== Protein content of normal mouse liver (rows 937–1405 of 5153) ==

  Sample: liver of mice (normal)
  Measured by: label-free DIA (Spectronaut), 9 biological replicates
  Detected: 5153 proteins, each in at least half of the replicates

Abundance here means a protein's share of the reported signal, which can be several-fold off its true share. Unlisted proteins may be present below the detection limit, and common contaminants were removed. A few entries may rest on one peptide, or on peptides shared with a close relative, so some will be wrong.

gene,protein_name,amount (ppm),found_in
Bbox1,Gamma-butyrobetaine dioxygenase,130,9/9
Hacd3,Very-long-chain (3R)-3-hydroxyacyl-CoA dehydratase 3,130,9/9
Cenpv,Centromere protein V,130,9/9
Samm50,Sorting and assembly machinery component 50 homolog,130,9/9
Srsf2,Serine/arginine-rich splicing factor 2,130,9/9
Serpina1b,Alpha-1-antitrypsin 1-2,130,9/9
Dhfr,Dihydrofolate reductase,130,9/9
Anxa4,Annexin A4,130,9/9
Rab2a,Ras-related protein Rab-2A,130,9/9
Ddb1,DNA damage-binding protein 1,130,9/9
Srsf7,Serine/arginine-rich splicing factor 7,130,9/9
Vars1,Valine--tRNA ligase,130,9/9
G6pc1,Glucose-6-phosphatase catalytic subunit 1,130,9/9
Stt3b,Dolichyl-diphosphooligosaccharide--protein glycosyltransferase subunit STT3B,130,9/9
Psmc1,26S proteasome regulatory subunit 4,130,9/9
Hnrnpul2,Heterogeneous nuclear ribonucleoprotein U-like protein 2,130,9/9
Iyd,Iodotyrosine deiodinase 1,130,9/9
Mtx1,Metaxin-1,130,9/9
Psmb7,Proteasome subunit beta type-7,130,9/9
Npm1,Nucleophosmin,130,9/9
Skp1,S-phase kinase-associated protein 1,130,9/9
Derl1,Derlin-1,130,9/9
Tuba1c,Tubulin alpha-1C chain,130,9/9
Lman2,Vesicular integral-membrane protein VIP36,130,9/9
Mavs,Mitochondrial antiviral-signaling protein,130,9/9
Arhgdia,Rho GDP-dissociation inhibitor 1,130,9/9
Tubb6,Tubulin beta-6 chain,130,9/9
Vcl,Vinculin,130,9/9
Arpc5,Actin-related protein 2/3 complex subunit 5,130,9/9
Psmc5,26S proteasome regulatory subunit 8,130,9/9
Plec,Plectin,130,9/9
Ndufb3,NADH dehydrogenase [ubiquinone] 1 beta subcomplex subunit 3,130,9/9
Eif4h,Eukaryotic translation initiation factor 4H,130,9/9
Mrps35,Small ribosomal subunit protein mS35,130,9/9
Nbeal2,Neurobeachin-like protein 2,130,9/9
Hykk,Hydroxylysine kinase,130,9/9
Arpc2,Actin-related protein 2/3 complex subunit 2,130,9/9
Wrnip1,ATPase WRNIP1,130,9/9
Rab5a,Ras-related protein Rab-5A,130,9/9
Ywhah,14-3-3 protein eta,130,9/9
Gamt,Guanidinoacetate N-methyltransferase,130,9/9
Cluh,Clustered mitochondria protein homolog,130,9/9
Rmdn3,Regulator of microtubule dynamics protein 3,130,9/9
Gdi1,Rab GDP dissociation inhibitor alpha,130,9/9
Atp2a2,Sarcoplasmic/endoplasmic reticulum calcium ATPase 2,130,9/9
Lmnb2,Lamin-B2,120,9/9
Prdx4,Peroxiredoxin-4,120,9/9
Txnl1,Thioredoxin-like protein 1,120,9/9
Rab18,Ras-related protein Rab-18,120,9/9
Hdhd3,Haloacid dehalogenase-like hydrolase domain-containing protein 3,120,9/9
Isoc2b,Isochorismatase domain-containing protein 2B,120,9/9
Pkm,Pyruvate kinase PKM,120,9/9
Ctsa,Lysosomal protective protein,120,9/9
Arf6,ADP-ribosylation factor 6,120,9/9
Sec23b,Protein transport protein Sec23B,120,9/9
Apoh,Beta-2-glycoprotein 1,120,9/9
G3bp2,Ras GTPase-activating protein-binding protein 2,120,9/9
Ddx3x,ATP-dependent RNA helicase DDX3X,120,9/9
Gstm6,Glutathione S-transferase Mu 6,120,9/9
Nampt,Nicotinamide phosphoribosyltransferase,120,9/9
Fus,RNA-binding protein FUS,120,9/9
Cltb,Clathrin light chain B,120,9/9
Capzb,F-actin-capping protein subunit beta,120,9/9
Naga,Alpha-N-acetylgalactosaminidase,120,9/9
Cyp4v2,Cytochrome P450 4V2,120,9/9
Tardbp,TAR DNA-binding protein 43,120,9/9
Trim23,E3 ubiquitin-protein ligase TRIM23,120,9/9
Hnrnpf,Heterogeneous nuclear ribonucleoprotein F,120,9/9
Eif4b,Eukaryotic translation initiation factor 4B,120,9/9
Eprs1,Bifunctional glutamate/proline--tRNA ligase,120,9/9
Prep,Prolyl endopeptidase,120,9/9
Eif4g1,Eukaryotic translation initiation factor 4 gamma 1,120,9/9
Atox1,Copper transport protein ATOX1,120,9/9
Vapa,Vesicle-associated membrane protein-associated protein A,120,9/9
Rps27,Small ribosomal subunit protein eS27,120,9/9
Pon3,Serum paraoxonase/lactonase 3,120,9/9
Kng1,Kininogen-1,120,9/9
Syncrip,Heterogeneous nuclear ribonucleoprotein Q,120,9/9
Cct5,T-complex protein 1 subunit epsilon,120,9/9
Col6a1,Collagen alpha-1(VI) chain,120,9/9
Psmd6,26S proteasome non-ATPase regulatory subunit 6,120,9/9
Plac8,Placenta-specific gene 8 protein,120,9/9
Ptgr3,Prostaglandin reductase-3,120,9/9
Mvp,Major vault protein,120,9/9
Psmc6,26S proteasome regulatory subunit 10B,120,9/9
Sars1,"Serine--tRNA ligase, cytoplasmic",120,9/9
Pdzk1,Na(+)/H(+) exchange regulatory cofactor NHE-RF3,120,9/9
Acsm3,"Acyl-coenzyme A synthetase ACSM3, mitochondrial",120,9/9
Ogn,Mimecan,120,9/9
Mogs,Mannosyl-oligosaccharide glucosidase,120,9/9
Apoo,MICOS complex subunit Mic26,120,9/9
Rab14,Ras-related protein Rab-14,120,9/9
Cyp4f14,Leukotriene-B4 omega-hydroxylase 3,120,9/9
Psmd3,26S proteasome non-ATPase regulatory subunit 3,120,9/9
Flnb,Filamin-B,120,9/9
Dnpep,Aspartyl aminopeptidase,110,9/9
Coro1b,Coronin-1B,110,9/9
Ppp2r1a,Serine/threonine-protein phosphatase 2A 65 kDa regulatory subunit A alpha isoform,110,9/9
Cp,Ceruloplasmin,110,9/9
Apeh,Acylamino-acid-releasing enzyme,110,9/9
Sacm1l,Phosphatidylinositol-3-phosphatase SAC1,110,9/9
Gss,Glutathione synthetase,110,9/9
Gphn,Gephyrin,110,9/9
Hnrnpl,Heterogeneous nuclear ribonucleoprotein L,110,9/9
Slco1a1,Solute carrier organic anion transporter family member 1A1,110,9/9
Mrpl43,Large ribosomal subunit protein mL43,110,9/9
Dcn,Decorin,110,9/9
Ndufa7,NADH dehydrogenase [ubiquinone] 1 alpha subcomplex subunit 7,110,9/9
Eif3a,Eukaryotic translation initiation factor 3 subunit A,110,9/9
Apob,Apolipoprotein B-100,110,9/9
Urod,Uroporphyrinogen decarboxylase,110,9/9
Sptan1,"Spectrin alpha chain, non-erythrocytic 1",110,9/9
Gck,Hexokinase-4,110,9/9
Prodh2,Hydroxyproline dehydrogenase,110,9/9
Rad23a,UV excision repair protein RAD23 homolog A,110,9/9
Srsf4,Serine/arginine-rich splicing factor 4,110,9/9
Tmem14c,Transmembrane protein 14C,110,9/9
Gsr,"Glutathione reductase, mitochondrial",110,9/9
Tmed9,Transmembrane emp24 domain-containing protein 9,110,9/9
Erp44,Endoplasmic reticulum resident protein 44,110,9/9
Gnpnat1,Glucosamine 6-phosphate N-acetyltransferase,110,9/9
Eif3c,Eukaryotic translation initiation factor 3 subunit C,110,9/9
Amt,"Aminomethyltransferase, mitochondrial",110,9/9
Hsd3b7,3 beta-hydroxysteroid dehydrogenase type 7,110,9/9
Rmdn1,Regulator of microtubule dynamics protein 1,110,9/9
Btf3l4,Transcription factor BTF3 homolog 4,110,9/9
Fam162a,Protein FAM162A,110,9/9
Grpel1,"GrpE protein homolog 1, mitochondrial",110,9/9
Gpam,"Glycerol-3-phosphate acyltransferase 1, mitochondrial",110,9/9
Pmm2,Phosphomannomutase 2,110,9/9
Tmed5,Transmembrane emp24 domain-containing protein 5,110,9/9
Snrpd3,Small nuclear ribonucleoprotein Sm D3,110,9/9
Txndc17,Thioredoxin domain-containing protein 17,110,9/9
Cand1,Cullin-associated NEDD8-dissociated protein 1,110,9/9
Mtdh,Protein LYRIC,110,9/9
Acaca,Acetyl-CoA carboxylase 1,110,9/9
Acot12,Acetyl-coenzyme A thioesterase,110,9/9
Acad10,Acyl-CoA dehydrogenase family member 10,110,9/9
Fth1,Ferritin heavy chain,110,9/9
Mtnd1,NADH-ubiquinone oxidoreductase chain 1,110,9/9
Adh4,All-trans-retinol dehydrogenase [NAD(+)] ADH4,110,9/9
Hdgf,Hepatoma-derived growth factor,110,9/9
Coq9,"Ubiquinone biosynthesis protein COQ9, mitochondrial",110,9/9
Ak4,"Adenylate kinase 4, mitochondrial",110,9/9
Surf4,Surfeit locus protein 4,110,9/9
Atp5mj,"ATP synthase F(0) complex subunit j, mitochondrial",110,9/9
Psme2,Proteasome activator complex subunit 2,110,9/9
Gpd2,"Glycerol-3-phosphate dehydrogenase, mitochondrial",110,9/9
Eif3b,Eukaryotic translation initiation factor 3 subunit B,110,9/9
Col4a2,Collagen alpha-2(IV) chain,110,9/9
Cox7c,"Cytochrome c oxidase subunit 7C, mitochondrial",110,9/9
Fkbp1a,Peptidyl-prolyl cis-trans isomerase FKBP1A,110,9/9
Eif4a2,Eukaryotic initiation factor 4A-II,110,9/9
Hsd17b6,17-beta-hydroxysteroid dehydrogenase type 6,100,9/9
Ssr3,Translocon-associated protein subunit gamma,100,9/9
Rad23b,UV excision repair protein RAD23 homolog B,100,9/9
Paics,Bifunctional phosphoribosylaminoimidazole carboxylase/phosphoribosylaminoimidazole succinocarboxamide synthetase,100,9/9
Sfxn3,Sideroflexin-3,100,9/9
Rbmx,"RNA-binding motif protein, X chromosome",100,9/9
Gstt2,Glutathione S-transferase theta-2,100,9/9
Snrpd2,Small nuclear ribonucleoprotein Sm D2,100,9/9
A1cf,APOBEC1 complementation factor,100,9/9
Acacb,Acetyl-CoA carboxylase 2,100,9/9
Qars1,Glutamine--tRNA ligase,100,9/9
Hdgfl3,Hepatoma-derived growth factor-related protein 3,100,9/9
Elavl1,ELAV-like protein 1,100,9/9
Psmc2,26S proteasome regulatory subunit 7,100,9/9
Macrod1,ADP-ribose glycohydrolase MACROD1,100,9/9
Sdhc,"Succinate dehydrogenase cytochrome b560 subunit, mitochondrial",100,9/9
Tmem19,Transmembrane protein 19,100,9/9
Nfs1,Cysteine desulfurase,100,9/9
Ndufb4,NADH dehydrogenase [ubiquinone] 1 beta subcomplex subunit 4,100,9/9
Ola1,Obg-like ATPase 1,100,9/9
Dynll2,"Dynein light chain 2, cytoplasmic",100,9/9
Arpc1b,Actin-related protein 2/3 complex subunit 1B,100,9/9
R3hcc1l,Coiled-coil domain-containing protein R3HCC1L,100,9/9
Copb1,Coatomer subunit beta,100,9/9
Gldc,"Glycine dehydrogenase (decarboxylating), mitochondrial",100,9/9
Hm13,Signal peptide peptidase,100,9/9
Ldhb,L-lactate dehydrogenase B chain,100,9/9
Denr,Density-regulated protein,100,9/9
Apool,MICOS complex subunit Mic27,100,9/9
Asah1,Acid ceramidase,100,9/9
Crip2,Cysteine-rich protein 2,100,9/9
Krtcap2,Dolichyl-diphosphooligosaccharide--protein glycosyltransferase subunit KCP2,100,9/9
Myo1b,Unconventional myosin-Ib,100,9/9
Aldh16a1,Aldehyde dehydrogenase family 16 member A1,100,9/9
Psmb5,Proteasome subunit beta type-5,100,9/9
Slc4a1,Band 3 anion transport protein,100,9/9
Acad9,"Complex I assembly factor ACAD9, mitochondrial",100,9/9
Ccdc51,Mitochondrial potassium channel,100,9/9
Dnaja1,DnaJ homolog subfamily A member 1,100,9/9
Dglucy,"D-glutamate cyclase, mitochondrial",100,9/9
Cnpy2,Protein canopy homolog 2,99,9/9
Psmd14,26S proteasome non-ATPase regulatory subunit 14,99,9/9
Sec11a,Signal peptidase complex catalytic subunit SEC11A,99,9/9
Sec13,Protein SEC13 homolog,99,9/9
Actr2,Actin-related protein 2,99,9/9
Eif3e,Eukaryotic translation initiation factor 3 subunit E,98,9/9
Iars2,"Isoleucine--tRNA ligase, mitochondrial",98,9/9
Abce1,ATP-binding cassette sub-family E member 1,98,9/9
Dhx9,ATP-dependent RNA helicase A,98,9/9
Scpep1,Retinoid-inducible serine carboxypeptidase,98,9/9
Mlycd,"Malonyl-CoA decarboxylase, mitochondrial",98,9/9
Tpp2,Tripeptidyl-peptidase 2,97,9/9
Cept1,Choline/ethanolaminephosphotransferase 1,97,9/9
Sec22b,Vesicle-trafficking protein SEC22b,97,9/9
Psmd1,26S proteasome non-ATPase regulatory subunit 1,97,9/9
Fabp4,"Fatty acid-binding protein, adipocyte",97,9/9
Slc22a27,Solute carrier family 22 member 27,96,9/9
Anp32b,Acidic leucine-rich nuclear phosphoprotein 32 family member B,96,9/9
Elovl5,Very long chain fatty acid elongase 5,96,9/9
Khsrp,Far upstream element-binding protein 2,96,9/9
Manf,Mesencephalic astrocyte-derived neurotrophic factor,96,9/9
Snx3,Sorting nexin-3,96,9/9
Cdc42,Cell division control protein 42 homolog,95,9/9
Arl6ip1,ADP-ribosylation factor-like protein 6-interacting protein 1,95,9/9
Jup,Junction plakoglobin,95,9/9
Tln1,Talin-1,94,9/9
Impa1,Inositol monophosphatase 1,94,9/9
Thrsp,Thyroid hormone-inducible hepatic protein,94,9/9
Mgll,Monoglyceride lipase,93,9/9
Iigp1,Interferon-inducible GTPase 1,93,9/9
Blmh,Bleomycin hydrolase,93,9/9
Arf5,ADP-ribosylation factor 5,93,9/9
Eif3l,Eukaryotic translation initiation factor 3 subunit L,93,9/9
Rtcb,RNA-splicing ligase RtcB homolog,93,9/9
Sntb1,Beta-1-syntrophin,93,9/9
Glrx3,Glutaredoxin-3,93,9/9
Pdcd6ip,Programmed cell death 6-interacting protein,92,9/9
Gne,Bifunctional UDP-N-acetylglucosamine 2-epimerase/N-acetylmannosamine kinase,92,9/9
Rbp4,Retinol-binding protein 4,92,9/9
Shpk,Sedoheptulokinase,92,9/9
Eif3j1/Eif3j2,Eukaryotic translation initiation factor 3 subunit J-A,92,9/9
Actg1,"Actin, cytoplasmic 2",92,9/9
Faah,Fatty-acid amide hydrolase 1,92,9/9
Ube2d2,Ubiquitin-conjugating enzyme E2 D2,92,9/9
Uso1,General vesicular transport factor p115,91,9/9
Vat1,Synaptic vesicle membrane protein VAT-1 homolog,91,9/9
Tpt1,Translationally-controlled tumor protein,91,9/9
Acot1,Acyl-coenzyme A thioesterase 1,91,9/9
Tgtp2/Tgtp1,T-cell-specific guanine nucleotide triphosphate-binding protein 2,91,8/9
Atic,Bifunctional purine biosynthesis protein ATIC,91,9/9
Rab17,Ras-related protein Rab-17,90,9/9
Upb1,Beta-ureidopropionase,90,9/9
Dhtkd1,2-oxoadipate dehydrogenase complex component E1,90,9/9
Hspg2,Basement membrane-specific heparan sulfate proteoglycan core protein,90,9/9
Cpne3,Copine-3,90,9/9
Ppif,"Peptidyl-prolyl cis-trans isomerase F, mitochondrial",90,9/9
Gcsh,"Glycine cleavage system H protein, mitochondrial",90,9/9
Atl3,Atlastin-3,90,9/9
Tpd52l2,Tumor protein D54,90,9/9
Tomm70,Mitochondrial import receptor subunit TOM70,90,9/9
Fahd2a,"Oxaloacetate tautomerase Fahd2a, mitochondrial",90,9/9
Idi1,Isopentenyl-diphosphate Delta-isomerase 1,90,9/9
Thoc7,THO complex subunit 7 homolog,90,9/9
Acy1,Aminoacylase-1,90,9/9
Clic4,Chloride intracellular channel protein 4,89,9/9
Psmd9,26S proteasome non-ATPase regulatory subunit 9,89,9/9
Eif4e,Eukaryotic translation initiation factor 4E,89,9/9
Hrg,Histidine-rich glycoprotein,89,9/9
Aspg,60 kDa lysophospholipase,89,9/9
Psmc4,26S proteasome regulatory subunit 6B,89,9/9
Farsa,Phenylalanine--tRNA ligase alpha subunit,88,9/9
Cryl1,Lambda-crystallin homolog,88,9/9
Idh3g,"Isocitrate dehydrogenase [NAD] subunit gamma 1, mitochondrial",88,9/9
Ide,Insulin-degrading enzyme,88,9/9
Otub1,Ubiquitin thioesterase OTUB1,88,9/9
Agpat2,1-acyl-sn-glycerol-3-phosphate acyltransferase beta,88,9/9
Cdv3,Protein CDV3,87,9/9
Tagln2,Transgelin-2,87,9/9
F2,Prothrombin,87,9/9
Cmas,N-acylneuraminate cytidylyltransferase,87,9/9
Nomo1,BOS complex subunit NOMO1,87,9/9
Erap1,Endoplasmic reticulum aminopeptidase 1,87,9/9
Ndufa6,NADH dehydrogenase [ubiquinone] 1 alpha subcomplex subunit 6,87,9/9
Sec24a,Protein transport protein Sec24A,87,9/9
Ddi2,Protein DDI1 homolog 2,86,9/9
Glrx,Glutaredoxin-1,86,9/9
Ca1,Carbonic anhydrase 1,86,9/9
Lonp2,"Lon protease homolog 2, peroxisomal",86,9/9
Snu13,NHP2-like protein 1,86,9/9
Sptbn1,"Spectrin beta chain, non-erythrocytic 1",86,9/9
Clpp,"ATP-dependent Clp protease proteolytic subunit, mitochondrial",86,9/9
Ppid,Peptidyl-prolyl cis-trans isomerase D,86,9/9
Rabl3,Rab-like protein 3,86,9/9
Srm,Spermidine synthase,86,9/9
Scly,Selenocysteine lyase,86,9/9
Fkbp4,Peptidyl-prolyl cis-trans isomerase FKBP4,86,9/9
Psmd2,26S proteasome non-ATPase regulatory subunit 2,85,9/9
Cttn,Src substrate cortactin,85,9/9
Egfr,Epidermal growth factor receptor,85,9/9
Ociad1,OCIA domain-containing protein 1,85,9/9
Arl8a,ADP-ribosylation factor-like protein 8A,85,9/9
Epg5,Ectopic P granules protein 5 homolog,85,9/9
Rars1,"Arginine--tRNA ligase, cytoplasmic",85,9/9
Vps35,Vacuolar protein sorting-associated protein 35,85,9/9
Cfl2,Cofilin-2,84,9/9
Ctnnd1,Catenin delta-1,84,9/9
Nono,Non-POU domain-containing octamer-binding protein,84,9/9
Hecw1,E3 ubiquitin-protein ligase HECW1,84,9/9
Aqp9,Aquaporin-9,84,9/9
Ccs,Copper chaperone for superoxide dismutase,84,9/9
Serpina1e,Alpha-1-antitrypsin 1-5,84,9/9
Preb,Guanine nucleotide-exchange factor SEC12,84,9/9
Psmd8,26S proteasome non-ATPase regulatory subunit 8,84,9/9
Akr1b1,Aldo-keto reductase family 1 member B1,84,9/9
Gda,Guanine deaminase,84,9/9
Gars1,Glycine--tRNA ligase,83,9/9
Dnaja3,"DnaJ homolog subfamily A member 3, mitochondrial",83,9/9
Prkcd,Protein kinase C delta type,83,7/9
Uggt1,UDP-glucose:glycoprotein glucosyltransferase 1,83,9/9
Rer1,Protein RER1,83,9/9
Dhcr24,Delta(24)-sterol reductase,83,9/9
Plg,Plasminogen,83,9/9
Pcyox1,Prenylcysteine oxidase 1,82,9/9
Gnai1,Guanine nucleotide-binding protein G(i) subunit alpha-1,82,9/9
Rab21,Ras-related protein Rab-21,82,9/9
Pnpla6,Patatin-like phospholipase domain-containing protein 6,82,9/9
Hao1,2-Hydroxyacid oxidase 1,82,9/9
Scarb2,Lysosome membrane protein 2,82,9/9
L2hgdh,"L-2-hydroxyglutarate dehydrogenase, mitochondrial",81,9/9
Copg1,Coatomer subunit gamma-1,81,9/9
Usp14,Ubiquitin carboxyl-terminal hydrolase 14,81,9/9
Sumo3,Small ubiquitin-related modifier 3,81,9/9
Adrm1,Proteasomal ubiquitin receptor ADRM1,81,9/9
Irak1,Interleukin-1 receptor-associated kinase 1,80,9/9
Derl2,Derlin-2,80,9/9
Sec63,Translocation protein SEC63 homolog,80,9/9
Psmd7,26S proteasome non-ATPase regulatory subunit 7,80,9/9
Nat8,N-acetyltransferase 8,80,9/9
Dpp3,Dipeptidyl peptidase 3,80,9/9
Enpep,Glutamyl aminopeptidase,80,9/9
Psmd4,26S proteasome non-ATPase regulatory subunit 4,80,9/9
Anxa2,Annexin A2,80,9/9
Rab10,Ras-related protein Rab-10,80,9/9
Kif3b,Kinesin-like protein KIF3B,80,9/9
Ppp1ca,Serine/threonine-protein phosphatase PP1-alpha catalytic subunit,79,9/9
Apex1,DNA repair nuclease/redox regulator APEX1,79,9/9
Ddx1,ATP-dependent RNA helicase DDX1,79,9/9
Npc2,NPC intracellular cholesterol transporter 2,79,9/9
Ddx39b,Spliceosome RNA helicase Ddx39b,79,9/9
Rpl39,Large ribosomal subunit protein eL39,79,9/9
Nat2,Arylamine N-acetyltransferase 2,79,9/9
Iars1,"Isoleucine--tRNA ligase, cytoplasmic",79,9/9
Purb,Transcriptional regulator protein Pur-beta,79,9/9
Man2a1,Alpha-mannosidase 2,79,9/9
Hprt1,Hypoxanthine-guanine phosphoribosyltransferase,78,9/9
Cyp7b1,Cytochrome P450 7B1,78,9/9
Vps26a,Vacuolar protein sorting-associated protein 26A,78,9/9
Dera,Deoxyribose-phosphate aldolase,78,9/9
Grn,Progranulin,78,9/9
Nras,GTPase NRas,77,9/9
Ube2l3,Ubiquitin-conjugating enzyme E2 L3,77,9/9
Ggcx,Vitamin K-dependent gamma-carboxylase,77,9/9
Abcg2,Broad substrate specificity ATP-binding cassette transporter ABCG2,77,9/9
Cuta,Protein CutA,77,9/9
Calu,Calumenin,77,9/9
Cd36,Platelet glycoprotein 4,77,9/9
Ndufb9,NADH dehydrogenase [ubiquinone] 1 beta subcomplex subunit 9,77,9/9
Cgn,Cingulin,77,9/9
Dnajb11,DnaJ homolog subfamily B member 11,77,9/9
Mecr,"Enoyl-[acyl-carrier-protein] reductase, mitochondrial",77,9/9
Abcb1a,ATP-dependent translocase ABCB1,77,9/9
Cotl1,Coactosin-like protein,76,9/9
Twf1,Twinfilin-1,76,9/9
Aacs,Acetoacetyl-CoA synthetase,76,9/9
Cd81,CD81 antigen,76,9/9
Prkar2a,cAMP-dependent protein kinase type II-alpha regulatory subunit,76,9/9
Flna,Filamin-A,75,9/9
Lpcat3,Lysophospholipid acyltransferase 5,75,9/9
Dnaaf9,Dynein axonemal assembly factor 9,75,9/9
Psmb3,Proteasome subunit beta type-3,75,9/9
Farsb,Phenylalanine--tRNA ligase beta subunit,75,9/9
Ndufab1,"Acyl carrier protein, mitochondrial",75,9/9
Dnajc3,DnaJ homolog subfamily C member 3,75,9/9
H2-D1,"H-2 class I histocompatibility antigen, D-B alpha chain",75,9/9
Ndufb7,NADH dehydrogenase [ubiquinone] 1 beta subcomplex subunit 7,75,9/9
Eif4a3,Eukaryotic initiation factor 4A-III,75,9/9
Set,Protein SET,75,9/9
Trim28,Transcription intermediary factor 1-beta,74,9/9
Tra2b,Transformer-2 protein homolog beta,74,9/9
Adhfe1,"Hydroxyacid-oxoacid transhydrogenase, mitochondrial",74,9/9
Tars3,"Threonine--tRNA ligase 2, cytoplasmic",74,9/9
Tmem33,Transmembrane protein 33,74,9/9
Eif2s2,Eukaryotic translation initiation factor 2 subunit 2,74,9/9
Cpq,Carboxypeptidase Q,74,9/9
Sh3bgrl,Adapter Sh3bgrl,74,9/9
Cox6a1,"Cytochrome c oxidase subunit 6A1, mitochondrial",74,9/9
Atp6v1b2,"V-type proton ATPase subunit B, brain isoform",74,9/9
Bzw1,eIF5-mimic protein 2,74,9/9
Gmppb,Mannose-1-phosphate guanylyltransferase catalytic subunit beta,74,9/9
Stom,Stomatin,74,9/9
Letm1,Mitochondrial proton/calcium exchanger protein,73,9/9
Hars2,"Histidine--tRNA ligase, mitochondrial",73,9/9
Ahsa1,Activator of 90 kDa heat shock protein ATPase homolog 1,73,9/9
Kiaa2013,Uncharacterized protein KIAA2013,73,9/9
Slc16a7,Monocarboxylate transporter 2,73,9/9
Pdcd6,Programmed cell death protein 6,73,9/9
Copz1,Coatomer subunit zeta-1,73,9/9
Cox7a2,"Cytochrome c oxidase subunit 7A2, mitochondrial",73,9/9
Erp29,Endoplasmic reticulum resident protein 29,72,9/9
Erh,Enhancer of rudimentary homolog,72,9/9
Ddx6,Probable ATP-dependent RNA helicase DDX6,72,9/9
Sfxn2,Sideroflexin-2,72,9/9
Ctsc,Dipeptidyl peptidase 1,72,9/9
Tmem97,Sigma intracellular receptor 2,72,9/9
Slc25a21,Mitochondrial 2-oxodicarboxylate carrier,72,9/9
Pmpca,Mitochondrial-processing peptidase subunit alpha,72,9/9
As3mt,Arsenite methyltransferase,72,9/9
Rnpep,Aminopeptidase B,71,9/9
Mad1l1,Mitotic spindle assembly checkpoint protein MAD1,71,9/9
Eif6,Eukaryotic translation initiation factor 6,71,9/9
Romo1,Reactive oxygen species modulator 1,71,9/9
Pemt,Phosphatidylethanolamine N-methyltransferase,71,9/9
Fis1,Mitochondrial fission 1 protein,71,9/9
Ido2,"Indoleamine 2,3-dioxygenase 2",71,9/9
Timm44,Mitochondrial import inner membrane translocase subunit TIM44,71,9/9
Rab11b,Ras-related protein Rab-11B,71,9/9
Tbcc,Tubulin-specific chaperone C,71,9/9
Blvra,Biliverdin reductase A,71,9/9
Prrc2a,Protein PRRC2A,70,9/9
Psmb8,Proteasome subunit beta type-8,70,9/9
Ctnna1,Catenin alpha-1,70,9/9
Clpx,"ATP-dependent clpX-like chaperone, mitochondrial",70,9/9
Fbl,rRNA 2'-O-methyltransferase fibrillarin,70,9/9
Atad1,Outer mitochondrial transmembrane helix translocase,69,9/9
Tomm22,Mitochondrial import receptor subunit TOM22 homolog,69,9/9
Eif3g,Eukaryotic translation initiation factor 3 subunit G,69,9/9
Anpep,Aminopeptidase N,69,9/9
Gjb1,Gap junction beta-1 protein,69,9/9
Igkv6-17,Immunoglobulin kappa chain variable 6-17,69,9/9
Poldip2,Polymerase delta-interacting protein 2,69,9/9
Aox1,Aldehyde oxidase 1,69,9/9
Fads1,Acyl-CoA (8-3)-desaturase,69,9/9
Tln2,Talin-2,69,9/9
Eif5,Eukaryotic translation initiation factor 5,69,9/9
Rbbp9,Serine hydrolase RBBP9,69,9/9
Coro1c,Coronin-1C,69,9/9
Rab5c,Ras-related protein Rab-5C,69,9/9
Mri1,Methylthioribose-1-phosphate isomerase,69,9/9
Eif3d,Eukaryotic translation initiation factor 3 subunit D,68,9/9
Kars1,Lysine--tRNA ligase,68,9/9
Gusb,Beta-glucuronidase,68,9/9
Stoml2,"Stomatin-like protein 2, mitochondrial",68,9/9
Ap1b1,AP-1 complex subunit beta-1,68,9/9
Ewsr1,RNA-binding protein EWS,68,9/9
Atp5pf,"ATP synthase peripheral stalk subunit F6, mitochondrial",68,9/9
Oxsm,"3-oxoacyl-[acyl-carrier-protein] synthase, mitochondrial",68,9/9
Fdxr,"NADPH:adrenodoxin oxidoreductase, mitochondrial",68,9/9
Ctsh,Pro-cathepsin H,68,9/9
Elob,Elongin-B,67,9/9
Napa,Alpha-soluble NSF attachment protein,67,9/9
Akr1e2,"1,5-anhydro-D-fructose reductase",67,9/9
Cstb,Cystatin-B,67,9/9
Prxl2a,Peroxiredoxin-like 2A,67,9/9
M6pr,Cation-dependent mannose-6-phosphate receptor,67,9/9
Ppm1b,Protein phosphatase 1B,67,9/9
G3bp1,Ras GTPase-activating protein-binding protein 1,67,9/9
Tmed10,Transmembrane emp24 domain-containing protein 10,67,9/9
Pfkfb1,"6-phosphofructo-2-kinase/fructose-2,6-bisphosphatase 1",67,9/9
Ambp,Protein AMBP,67,9/9
Dync1h1,Cytoplasmic dynein 1 heavy chain 1,67,9/9
Slc67a1,Solute carrier family 22 member 18,66,9/9
Usp10,Ubiquitin carboxyl-terminal hydrolase 10,66,9/9
Asgr2,Asialoglycoprotein receptor 2,66,9/9
Snrpg,Small nuclear ribonucleoprotein G,66,9/9
Ugt2a1,UDP-glucuronosyltransferase 2A1,66,9/9
Serpinb6,Serpin B6,66,9/9